== Homo sapiens F-box/LRR-repeat protein 20 (FBXL20) ==

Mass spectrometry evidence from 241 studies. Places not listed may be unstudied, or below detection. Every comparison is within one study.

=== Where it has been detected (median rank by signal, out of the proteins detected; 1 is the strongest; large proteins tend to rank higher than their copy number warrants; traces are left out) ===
  patient-derived glioblastoma cells | no. 1300 of 4100 (1 study)
  pelvis bone marrow | no. 1800 of 5500 (1 study)
  kidney tubular epithelial cells | no. 2800 of 9200 (1 study)
  lung adenocarcinoma cells | no. 2500 of 7100 (2 studies, 480 to 4600)
  platelets | no. 1900 of 3800 (2 studies, 1200 to 2600)
  breast | no. 2600 of 7300 (1 study)
  SK-BR-3 cells | no. 2300 of 5600 (1 study)
  blood | no. 1800 of 3400 (1 study)
  blood platelets | no. 2000 of 3700 (2 studies, 1800 to 2200)
  GAMG cells | no. 2700 of 6600 (1 study)
  thoracic aorta | no. 2800 of 6800 (1 study)
  HFFF2 cells | no. 2800 of 6700 (1 study)
  foreskin fibroblasts | no. 3000 of 7200 (1 study)
  ARPE-19 cells | no. 3300 of 8300 (1 study)
  iris | no. 1900 of 2800 (1 study)
  Merkel cell carcinoma xenograft tumor (Homo sapiens with Mus musculus) | no. 3800 of 11000 (1 study)
  medulloblastoma tumor | no. 3300 of 8300 (1 study)
  proximal tubular epithelial cells | no. 3000 of 6400 (1 study)
  D283 Med cells | no. 3600 of 9600 (1 study)
  iPSC-derived retinal pigment epithelium | no. 3300 of 7600 (1 study)
  granulosa cells | no. 2800 of 5700 (1 study)
  midbrain organoids | no. 3000 of 6300 (1 study)
  MV4-11 cells | no. 3200 of 7000 (4 studies, 2000 to 4100)
  HFFF2 cells (Homo sapiens with Human betaherpesvirus 5) | no. 3200 of 6800 (1 study)
  entorhinal cortex | no. 2700 of 4800 (1 study)
  N/TERT-1 keratinocytes | no. 3200 of 6900 (1 study)
  Flp-In T-REx 293 cells | no. 3600 of 8300 (1 study)
  NCI-H929 cells | no. 3700 of 8500 (1 study)
  skin fibroblasts | no. 3400 of 7300 (2 studies, 2400 to 4400)
  retinal pigment epithelium | no. 3400 of 7100 (1 study)
  DKFZ-BT66 cells | no. 3000 of 5700 (1 study)
  NB1 cells | no. 3700 of 8300 (2 studies, 2400 to 5000)
  medulloblastoma | no. 3600 of 7700 (2 studies, 3300 to 4000)
  valve interstitial cells | no. 3600 of 7600 (1 study)
  iPSC-derived neuronal cells | no. 3600 of 7600 (1 study)
  BT-474 cells | no. 3300 of 6100 (3 studies, 2200 to 4000)
  cerebral organoids | no. 3700 of 7800 (1 study)
  HFFF-TERT fibroblasts (Homo sapiens with Human betaherpesvirus 5) | no. 3800 of 7800 (1 study)
  NCI-H660 cells | no. 4200 of 9500 (1 study)
  RKO cells | no. 3400 of 5900 (1 study)
  frontal cortex | no. 3300 of 5500 (2 studies, 2700 to 3800)
  brain organoids (Homo sapiens with Oropouche virus) | no. 3200 of 5200 (1 study)
  glioblastoma | no. 4000 of 8300 (2 studies, 3300 to 4700)
  Calu-3 cells | no. 3800 of 7400 (2 studies, 3800 to 3900)
  endothelial colony forming cells | no. 4100 of 8300 (1 study)
  cerebral cortex | no. 3300 of 5500 (1 study)
  K562 cells | no. 3800 of 7200 (10 studies, middle half 3600 to 4500)
  GSC456 glioblastoma stem cells | no. 3800 of 7000 (1 study)
  H460 cells | no. 3700 of 6500 (1 study)
  PSN1 cells | no. 4300 of 8900 (1 study)
  telencephalic organoids | no. 3500 of 5900 (1 study)
  temporal cortex | no. 3400 of 5300 (1 study)
  iPSC-derived neurons | no. 4000 of 7500 (2 studies, 3700 to 4300)
  osteoblasts | no. 3900 of 7100 (1 study)
  H441 cells | no. 4100 of 7700 (2 studies, 3900 to 4300)
  DAOY cells | no. 3900 of 7000 (1 study)
  U2OS cells | no. 4200 of 8200 (2 studies, 2000 to 6500)
  Calu-3 cells (Homo sapiens with Severe acute respiratory syndrome coronavirus 2) | no. 4000 of 7400 (3 studies, 3900 to 4200)
  CD4+ T cells | no. 4100 of 7700 (1 study)
  left ventricle | no. 3900 of 6700 (2 studies, 3700 to 4100)
  breast tumor | no. 3900 of 6700 (1 study)
  differentiated neural progenitor cells | no. 3700 of 5900 (1 study)
  perirhinal cortex | no. 3300 of 4900 (1 study)
  A375 cells | no. 4000 of 7100 (4 studies, 1300 to 5500)
  hippocampus | no. 3300 of 4800 (1 study)
  iPSC-derived microglia | no. 3900 of 6500 (1 study)
  HT-1080 cells | no. 4500 of 8500 (2 studies, 3600 to 5300)
  iPSC-derived dopaminergic neurons | no. 4600 of 8800 (1 study)
  OVCAR-8 cells | no. 3800 of 6000 (1 study)
  intestinal organoid monolayers (Homo sapiens with microbial community) | no. 3900 of 6300 (1 study)
  iPSC-derived neural cells | no. 4500 of 8300 (1 study)
  blood neutrophils | no. 3500 of 5000 (1 study)
  THP-1 cells | no. 3900 of 6400 (1 study)
  SK-N-BE(2) cells | no. 4300 of 7600 (1 study)
  HEK293 cells | no. 4300 of 7700 (13 studies, middle half 4000 to 5100)
  CA1 region of hippocampus | no. 3600 of 5300 (1 study)
  dermal fibroblasts | no. 3900 of 6200 (4 studies, 2300 to 4800)
  renal proximal tubular epithelial cells | no. 4300 of 7500 (1 study)
  HAP1 cells | no. 4400 of 7800 (2 studies, 3700 to 5100)
  embryoid bodies | no. 4200 of 7200 (1 study)
  iPSC-derived endothelial cells | no. 4100 of 6700 (1 study)
  iPSC-derived astrocytes (Homo sapiens with JC polyomavirus) | no. 4300 of 7600 (1 study)
  urothelial cells | no. 4300 of 7500 (1 study)
  KCNR cells | no. 4700 of 8700 (1 study)
  MIA PaCa-2 cells | no. 4000 of 6400 (4 studies, 3600 to 4800)
  NALM-6 cells | no. 4600 of 8100 (1 study)
  iPSC-derived macrophages | no. 4800 of 9100 (1 study)
  fibroblasts (Homo sapiens with Murine respirovirus) | no. 4300 of 7300 (1 study)
  A-498 cells | no. 4400 of 7400 (1 study)
  renal proximal tubular epithelial cells (Homo sapiens with BK polyomavirus) | no. 4400 of 7500 (1 study)
  leukemic stem/progenitor cells | no. 4500 of 7800 (1 study)
  placenta barrier model | no. 4200 of 7000 (1 study)
  urothelial cells (Homo sapiens with BK polyomavirus) | no. 4400 of 7500 (1 study)
  THP-1 macrophages | no. 3800 of 5600 (3 studies, 3100 to 4500)
  hippocampal graft (Homo sapiens with Mus musculus) | no. 4500 of 7600 (1 study)
  fibroblasts | no. 4400 of 7300 (1 study)
  LS174T cells | no. 4000 of 6000 (1 study)
  fibroblasts (Homo sapiens with Human betaherpesvirus 5) | no. 4200 of 6900 (1 study)
  THP-1 macrophages (Homo sapiens with Vaccinia virus) | no. 4400 of 7200 (1 study)
  T-REx-293 cells | no. 4900 of 8900 (1 study)
  Jurkat cells | no. 4500 of 7500 (3 studies, 3300 to 5400)
  peripheral blood leukemia cells | no. 4000 of 5800 (1 study)
  COR-L24 cells | no. 4800 of 8500 (1 study)
  HEK293T cells | no. 4700 of 8100 (6 studies, 3900 to 6300)
  trophectoderm-like cells | no. 4900 of 8600 (1 study)
  HMy2.C1R cells | no. 4600 of 7700 (1 study)
  hepatic stellate cells | no. 4200 of 6400 (1 study)
  AML cells | no. 4100 of 6000 (1 study)
  SH-SY5Y cells | no. 5000 of 9000 (4 studies, 4700 to 5200)
  A549-hACE2 cells | no. 4400 of 6700 (1 study)
  prefrontal cortex | no. 4900 of 8500 (1 study)
  LPS141 cells | no. 4400 of 6600 (1 study)
  A549 cells | no. 4800 of 8000 (4 studies, 4400 to 6000)
  A549-hACE2 cells (Homo sapiens with Severe acute respiratory syndrome coronavirus 2) | no. 4400 of 6700 (1 study)
  MCF10A cells | no. 4300 of 6300 (1 study)
  PC-3 cells | no. 5200 of 9000 (1 study)
  cervical squamous cell carcinoma cells | no. 4300 of 6300 (1 study)
  QBI-293 cells | no. 4500 of 7000 (1 study)
  LX-2 cells | no. 4700 of 7300 (2 studies, 4600 to 4700)
  BT-549 cells | no. 4800 of 7500 (1 study)
  OCI-Ly1 cells | no. 4900 of 7900 (1 study)
  glioma stem cells | no. 4600 of 7000 (1 study)
  induced neurons | no. 5200 of 8700 (2 studies)
  induced pluripotent stem cells | no. 4700 of 7300 (2 studies, 4600 to 4900)
  HEK293 Flp-In cells | no. 5100 of 8400 (1 study)
  bone marrow mesenchymal stem cells | no. 4700 of 7100 (1 study)
  Ishikawa cells | no. 4600 of 6800 (1 study)
  osteosarcoma cells | no. 4800 of 7100 (1 study)
  SW1990 cells | no. 4700 of 7000 (1 study)
  MAST109 cells | no. 5300 of 8700 (1 study)
  Mast97 cells | no. 5300 of 8700 (1 study)
  lung | no. 5700 of 9800 (2 studies, 5300 to 6000)
  melanoma cells | no. 5000 of 7400 (1 study)
  HepG2 cells | no. 5300 of 8200 (5 studies, 2900 to 5900)
  giant cell tumor of bone cells | no. 4900 of 7000 (1 study)
  T-ALL cells | no. 5100 of 7500 (1 study)
  BE(2)-C cells | no. 5000 of 7400 (1 study)
  gastric cancer cell lines | no. 5100 of 7500 (1 study)
  JJN-3 cells | no. 5400 of 8400 (1 study)
  MDA-MB-231 cells | no. 5700 of 9400 (3 studies, 4100 to 6100)
  A549 cells (Homo sapiens with Influenza A virus) | no. 5600 of 8800 (2 studies, 5200 to 6100)
  head and neck squamous cell carcinoma tumor | no. 5900 of 9200 (1 study)
  mobilized peripheral blood CD34+ cells | no. 5600 of 8300 (1 study)
  cultured cancer cells | no. 5800 of 8300 (1 study)
  LNCaP cells | no. 6000 of 8800 (1 study)
  LS180 cells | no. 6700 of 11000 (1 study)
  SNU-C5 cells (Homo sapiens with Escherichia coli) | no. 6200 of 9100 (1 study)
  prostate cancer cells | no. 6500 of 9600 (1 study)
  HCT116 cells | no. 6800 of 9900 (2 studies, 6100 to 7500)
  iPSC-derived cardiomyocytes | no. 7600 of 11000 (1 study)

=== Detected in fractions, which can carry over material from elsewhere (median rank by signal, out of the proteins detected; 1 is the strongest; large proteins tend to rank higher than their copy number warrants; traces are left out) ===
  THP-1 macrophages, lipid droplets | no. 390 of 1600 (1 study)
  SK-BR-3 cells, membranes | no. 670 of 2500 (1 study)
  NGP cells, plasma membrane | no. 1100 of 5500 (1 study)
  retinal pigment epithelium, mitochondria-enriched fraction | no. 1200 of 4100 (1 study)
  neuroblastoma xenograft, plasma membrane | no. 1300 of 4300 (1 study)

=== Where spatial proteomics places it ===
  plasma membrane (UniProt gives cytoplasm) | U2OS cells, SGBS preadipocytes, iNeurons
  endoplasmic reticulum | HEK293 cells

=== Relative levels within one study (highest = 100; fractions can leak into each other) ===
  thyroid cancer cells 100, biliary tract cancer cell lines 70, pleura cancer cell lines 68, central nervous system cancer cell lines 59, down to bone cancer cell lines 26
  SK-BR-3 cells 100, HCC1937 cells 27, LCC2 cells 24, HCC1954 cells 24, down to HCC1187 cells 14
  foreskin fibroblasts 100, embryoid bodies 53, induced pluripotent stem cells 36
  MOLT-13 cells 100, BE-13 cells 98, CCRF-HSB-2 cells 84, COG-LL-317 cells 82, down to MHH-CALL-3 cells 26
  LC4-1 cells 100, RPMI-8402 cells 95, TMD5 cells 93, COG-LL-394h cells 91, down to MOLT-17 cells 41
  SK-BR-3 cells membranes 100
  adipocytes 100, white adipose tissue 46, stromal vascular fraction 36
  K562 cells 100, NOMO-1 cells 68, MOLM-16 cells 36

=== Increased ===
  6 Gy irradiation (48 h) vs untreated, in PBRM1 knockout cells — human 1BR3-hTERT immortalized fibroblasts — 1.8× (n=2)
  TGS1 knockdown vs control shRNA — human acute myeloid leukaemia cells — 2.1× (n=3)
  day 25 vs day 0 of differentiation — human cerebral organoids derived from stem cells — 1.9× (n=4)
  day 43 vs day 0 of differentiation — human cerebral organoids derived from stem cells — 1.9× (n=4)
  day 70 vs day 0 of differentiation — human cerebral organoids derived from stem cells — 1.8× (n=4)
  day 120 vs day 0 of differentiation — human cerebral organoids derived from stem cells — 1.7× (n=4)
  cortical organoids (IDMA medium) vs undifferentiated iPSCs — 10-week cortical organoids differentiated from human induced pluripotent stem cells vs human induced pluripotent stem cells (UCLiOO017-A-1 line) — quantified only in IDMA organoid (n=3)
  covalent PIN1 inhibitor CL71 vs DMSO — cultured human cells — 1.3× (n=2)
  Torin vs DMSO — cultured human cells (FamC set) — 1.8× (n=4)
  FBL knockdown vs scrambled control, 48 h — cultured human cells — 1.7× (n=3)
  FBL knockdown vs scrambled control, 96 h — cultured human cells — 1.5× (n=3)
  STM METTL3 inhibitor vs DMSO — cultured human cells — 1.3× (n=4)
  14 days of differentiation (PBS) vs undifferentiated — human neural stem cells differentiated in culture for 14 days vs human neural stem cells in culture — 2.2× (n=3)
  30 days of differentiation vs undifferentiated stem cells — human neocortex-derived neuroepithelial stem cell cultures — 2.4× (n=3)
  60 days of differentiation vs undifferentiated stem cells — human neocortex-derived neuroepithelial stem cell cultures — 3× (n=3)
  90 days of differentiation vs undifferentiated stem cells — human neocortex-derived neuroepithelial stem cell cultures — 3.1× (n=3)
  120 days of differentiation vs undifferentiated stem cells — human neocortex-derived neuroepithelial stem cell cultures — 2.7× (n=2)
  embryoid bodies vs iPSCs — embryoid bodies differentiated from human hi12 iPSCs vs human hi12 induced pluripotent stem cells — 1.4× (n=3)
  embryoid body differentiation vs undifferentiated stem cells — embryoid bodies differentiated from human H9 embryonic stem cells vs human H9 embryonic stem cells — 1.5× (n=3)
  TGFB1 (10 ng/mL, 48 h) vs untreated — human HCCLM3 hepatocellular carcinoma cells — 1.6× (n=3)
  HA-tagged Orf9b expression vs mock, in TOM70 knockdown cells — human HEK293 cells grown on galactose medium — quantified only in KD Orf9b (n=4)
  DMAC1 knockout vs wild type — human HEK293T cells — 1.6× (n=3)
  NDUFA8 knockout vs wild type — human HEK293T cells — 1.5× (n=3)
  Torin2 (24 h) vs DMSO — human HMC3 microglial cells — 1.5× (n=3)
  PHD2 and GSTP1 double knockout vs control — human HT29 colorectal cancer cells — 2.2× (n=3)
  Inflachromene (5 days) vs untreated — proliferative early-passage human IMR90 lung fibroblasts — 1.6× (n=3)
  serum starvation (0.01% FBS, 1 day) vs complete medium — proliferative early-passage human IMR90 lung fibroblasts — 1.8× (n=3)
  Ngn2-induced neurons (18 days) vs hiPSCs — human hiPSC-derived Ngn2-induced neurons vs human hiPSCs — 13× (n=2)
  day 1 vs day 0 of neuronal differentiation — H9 human embryonic stem cells differentiating into induced neurons by NGN2 induction — 1.4× (n=2)
  day 2 vs day 0 of neuronal differentiation — H9 human embryonic stem cells differentiating into induced neurons by NGN2 induction — 1.9× (n=2)
  day 4 vs day 0 of neuronal differentiation — H9 human embryonic stem cells differentiating into induced neurons by NGN2 induction — 4× (n=2)
  day 6 vs day 0 of neuronal differentiation — H9 human embryonic stem cells differentiating into induced neurons by NGN2 induction — 4.9× (n=2); this study has 3 more such comparisons
  day 7 of neuronal induction vs undifferentiated iPSCs — human iPSC-derived cells carrying doxycycline-inducible NGN2, cultured feeder-free — 8.1× (n=3)
  day 14 of neuronal induction vs undifferentiated iPSCs — human iPSC-derived cells carrying doxycycline-inducible NGN2, cultured feeder-free — 8.7× (n=3)
  TNFα and IL-1β stimulation (14 days) vs unstimulated — small extracellular vesicles from the supernatant of human iPSC-derived astrocytes — 1.5× (n=5)
  day 3 of neuronal differentiation vs undifferentiated iPSCs — human KOLF2.1J iPSCs differentiated into neurons in culture — 2.9× (n=5)
  day 7 of neuronal differentiation vs undifferentiated iPSCs — human KOLF2.1J iPSCs differentiated into neurons in culture — 6.9× (n=5)
  day 10 of neuronal differentiation vs undifferentiated iPSCs — human KOLF2.1J iPSCs differentiated into neurons in culture — 5.8× (n=5)
  day 14 of neuronal differentiation vs undifferentiated iPSCs — human KOLF2.1J iPSCs differentiated into neurons in culture — 6.1× (n=5); this study has 2 more such comparisons
  day 7 of differentiation vs day 0 iPSCs — human Ff-I01 iPSCs differentiated into hepatocyte-like cells in 2D culture — 1.8× (n=3)
  day 9 of differentiation vs day 0 iPSCs — human Ff-I01 iPSCs differentiated into hepatocyte-like cells in 2D culture — 1.7× (n=3)
  day 13 of differentiation vs day 0 iPSCs — human Ff-I01 iPSCs differentiated into hepatocyte-like cells in 2D culture — 1.4× (n=3)
  day 17 of differentiation vs day 0 iPSCs — human Ff-I01 iPSCs differentiated into hepatocyte-like cells in 2D culture — 2.1× (n=2)
  day 21 of differentiation vs day 0 iPSCs — human Ff-I01 iPSCs differentiated into hepatocyte-like cells in 2D culture — 1.7× (n=3)
  pitavastatin plus GGPP vs pitavastatin alone, in BRAF-inhibitor resistant cells — human K029A melanoma cells — 1.5× (n=3)
  MYLIP knockdown vs non-targeting control — lysosomes isolated by Lyso-IP from human K562 CRISPRi cells (total lysosomal extract) — 1.5× (n=3)
  imatinib-resistant ImR vs parental K562, both drug-free — human K562 chronic myeloid leukemia cells and their imatinib-resistant derivative ImR — 1.4× (n=4)
  imatinib vs untreated in K562 — human K562 chronic myeloid leukemia cells and their imatinib-resistant derivative ImR — 1.4× (n=4)
  LIN28A overexpression vs empty vector — human K562 cells stably transduced with a lentiviral vector — 1.4× (n=3)
  differentiation day 1 (24 h) vs proliferating myoblasts (day -1) — immortalized human KM155C25 skeletal muscle satellite cells — 1.4× (n=3)
  10 nM R1881 vs ethanol vehicle — human LNCaP cells grown in charcoal-stripped serum medium — 1.7× (n=3)
  compound T (48 h) vs DMSO — human LNCaP cells — 1.9× (n=3)
  day 15 of differentiation vs day 0, wild type — human LUHMES cells differentiated towards neurons in culture — 5.3× (n=3)
  TGF-β1 (10 days) vs untreated — human MCF10A cells — 1.5× (n=2)
  cisplatin-resistant vs cisplatin-sensitive — human MDA-MB-231 triple-negative breast cancer cells — 1.7× (n=3)
  palbociclib (7 days) vs DMSO, in serum-containing medium — human MDA-MB-231 breast cancer cells — 1.8× (n=2)
  palbociclib (7 days) vs DMSO, serum-free medium for the last 24 h — human MDA-MB-231 breast cancer cells — 1.5× (n=3)
  100 nM crenolanib vs DMSO control — extracellular vesicles secreted by human MOLM-14 acute myeloid leukemia cells — 1.6× (n=3)
  10 nM crenolanib plus 50 nM HPI-1 vs DMSO control — extracellular vesicles secreted by human MOLM-14 acute myeloid leukemia cells — 1.6× (n=3)
  IFN-γ (48 h) vs no IFN-γ, both with PTP4A1 siRNA — human NCI-H1944 lung adenocarcinoma cells — 1.4× (n=3)
  RMC-7977 (168 h) vs DMSO — human PANC-1 pancreatic cancer cells — 2× (n=3)
  5 uM brequinar (7 days) vs DMSO — human PaTu-8902 pancreatic cancer cells — 1.4× (n=3)
  compound T (48 h) vs DMSO — human PC3 cells — 2× (n=3)
  day 3 vs day 0 of neuronal induction, 2D culture — human ReNcell neural stem cells differentiated into neurons — 1.9× (n=2)
  day 8 vs day 0 of neuronal induction, 2D culture — human ReNcell neural stem cells differentiated into neurons — 2.2× (n=2)
  day 18 vs day 0 of neuronal induction, 2D culture — human ReNcell neural stem cells differentiated into neurons — 2× (n=2)
  day 3 vs day 0 of neuronal induction, 3D culture — human ReNcell neural stem cells differentiated into neurons — 1.5× (n=2); this study has 2 more such comparisons
  differentiation for 10 days vs undifferentiated, wild type — human SH-SY5Y neuroblastoma cells — 3× (n=3)
  CDS2 knockout vs control sgRNA — human SK-MEL-2 melanoma cells — 2× (n=4)
  hypoxia vs normoxia, both at pH 6.4 — human SW1222 colorectal cancer cells — 1.8× (n=3)
  acidic pH 6.4 vs pH 7.4, both in hypoxia — human SW1222 colorectal cancer cells — 1.5× (n=3)
  DON vs untreated — human U937 promonocytic cells — 1.3× (n=3)
  aging vs control — human WI-38 fibroblast cells — 1.9×

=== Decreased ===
  CR-1-31-B (10 nM, 36 h) vs DMSO — human A375 melanoma cells — 2.1× (n=4)
  CR-1-31-B (10 nM, 36 h) vs DMSO — BRAF-inhibitor-resistant human A375R melanoma cells selected with PLX4032 — 1.6× (n=4)
  EBV infection (2 days) vs uninfected — primary B cells isolated from human peripheral blood and cultured — 1.7× (n=3)
  EBV infection (4 days) vs uninfected — primary B cells isolated from human peripheral blood and cultured — 2.5× (n=3)
  EBV infection (7 days) vs uninfected — primary B cells isolated from human peripheral blood and cultured — 3× (n=3)
  EBV infection (14 days) vs uninfected — primary B cells isolated from human peripheral blood and cultured — 2.8× (n=3)
  EBV infection (28 days) vs uninfected — primary B cells isolated from human peripheral blood and cultured — 1.8× (n=3)
  STIL vs FOXJ1-negative epithelium — laser-microdissected epithelial cells from human fallopian tube lesions and high-grade serous carcinoma — 1.6× (n=8)
  ATPAF1, ATPAF2 and FMC1 triple knockout vs wild type — mitoplasts from human HEK293 cells — 1.6× (n=2)
  0.2 mM CoCl2 (24 h) vs untreated — human HEK293T cells — 1.7× (n=3)
  iPSC 201B7 vs parental dermal fibroblasts — human induced pluripotent stem cells 201B7 vs human dermal fibroblasts HDF1388 in culture — 2.5× (n=3)
  pitavastatin (24 h) vs DMSO, in BRAF-inhibitor resistant cells — human K029A melanoma cells — 1.5× (n=3)
  chronic BRAF-inhibitor resistant vs parental, both DMSO-treated — human K029A melanoma cells — 1.3× (n=3)
  LNCaP prostate cancer cells vs benign RWPE-1 cells, both in MEM — human LNCaP prostate cancer cells vs human RWPE-1 benign prostate epithelial cells — 2.1× (n=3)
  co-culture with neural progenitor cells vs spheroids alone — human MCF-7 breast cancer cells FACS-sorted from 3D spheroids — 1.8× (n=4)
  radioresistant OE33R vs parental radiosensitive OE33P — human OE33 oesophageal adenocarcinoma cells — 1.7× (n=4)
  12 h after enzymatic dissociation vs undissociated monolayer — human induced pluripotent stem cell-derived retinal pigment epithelium monolayers — 1.4× (n=3)
  48 h after enzymatic dissociation vs undissociated monolayer — human induced pluripotent stem cell-derived retinal pigment epithelium monolayers — 1.4× (n=3)
  temozolomide for 6 days vs untreated — human U251 glioblastoma cells under continuous temozolomide treatment — 4.6× (n=5)
  reconditioning with whole blood vs decellularized — tissue-engineered human veins — 1.9× (n=15)

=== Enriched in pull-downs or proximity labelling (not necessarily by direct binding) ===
  APEX2-ULK1 vs APEX2 alone, both with non-targeting siRNA — APEX2 proximity-labelling streptavidin pull-downs from human HEK293 Flp-In T-REx cells — 4.7× (n=3)
  with hydroxylamine vs without hydroxylamine — acyl-biotin exchange pull-downs from human HEK293T cells — quantified only in with hydroxylamine (n=2)
  TurboID-TMEM120A vs TurboID-NES — streptavidin pull-downs from ER membrane fractions of human HEK293T cells treated with oleic acid — 11× (n=3)

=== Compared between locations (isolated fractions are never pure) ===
  primary adipocytes vs stromal vascular fraction — Homo sapiens — 2.6× higher (n=7)
  membrane/organelle fraction vs cytosol, resting cells — Homo sapiens CD4+ T cells — 3.5× higher (n=3)
  isolated cerebral vessels vs bulk cortical tissue — cortical brain tissue of healthy adult humans — 3.7× higher (n=4)
  fibroblasts vs iPSCs — Homo sapiens — 2.8× higher (n=3)
  30,000 g pellet vs 10,000 g pellet — extracellular vesicles from conditioned medium of human Jurkat cells — 2× higher (n=3)
  100,000 g pellet vs 10,000 g pellet — extracellular vesicles from conditioned medium of human Jurkat cells — 2.7× higher (n=3)

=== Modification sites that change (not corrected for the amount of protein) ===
  T417 phosphorylation (Q96IG2): CRP-XL (10 µg/ml, 5 min) vs resting — washed blood platelets from healthy adult volunteers — 1.3× lower (n=5)
  T417 phosphorylation (Q96IG2): DYRK1B-SFB overexpression (doxycycline, 36 h) vs DYRK1B control line — human RPE1 epithelial cells — 1.3× higher (n=2)
  T417 phosphorylation (Q96IG2): kinase-dead DYRK1A(K188R)-SFB vs wild-type DYRK1A-SFB overexpression — human RPE-1 retinal pigment epithelial cells — 1.4× lower (n=4)